# PRND – Prion-like protein doppel in Homo sapiens [Q9UKY0]

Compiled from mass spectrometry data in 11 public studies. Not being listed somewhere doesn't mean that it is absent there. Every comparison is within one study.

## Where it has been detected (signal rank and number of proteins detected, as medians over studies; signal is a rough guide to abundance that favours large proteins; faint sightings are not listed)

- amniotic fluid [no. 640 of 1700 (2 studies, 560 to 720)]
- cerebral organoids [no. 3200 of 7800 (1 study)]
- sperm [no. 2700 of 5000 (3 studies, 2600 to 2800)]
- A2780 cells [no. 3400 of 7300 (1 study)]
- cardiac endothelial cells [no. 3700 of 8400 (1 study)]
- lentoid bodies [no. 4700 of 8700 (1 study)]
- endothelial colony forming cells [no. 5200 of 8300 (1 study)]
- blood outgrowth endothelial cells [no. 5800 of 8300 (1 study)]

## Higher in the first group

- doxycycline-induced EWSR1-FLI1 knockdown vs untreated [human CHLA-10 Ewing sarcoma cells with doxycycline-inducible EWSR1-FLI1 shRNA]: 5.5x (n=3)
- doxycycline-induced EWSR1-ERG knockdown vs untreated [human CHLA-25 Ewing sarcoma cells with doxycycline-inducible EWSR1-ERG shRNA]: 2.2x (n=3)
- doxycycline-induced EWSR1-FLI1 knockdown vs untreated [human EW-22 Ewing sarcoma cells with doxycycline-inducible EWSR1-FLI1 shRNA]: 4.1x (n=3)
- doxycycline-induced EWSR1-FLI1 knockdown vs untreated [human EW-24 Ewing sarcoma cells with doxycycline-inducible EWSR1-FLI1 shRNA]: 1.5x (n=3)
- doxycycline-induced EWSR1-ERG knockdown vs untreated [human EW-3 Ewing sarcoma cells with doxycycline-inducible EWSR1-ERG shRNA]: 2x (n=3)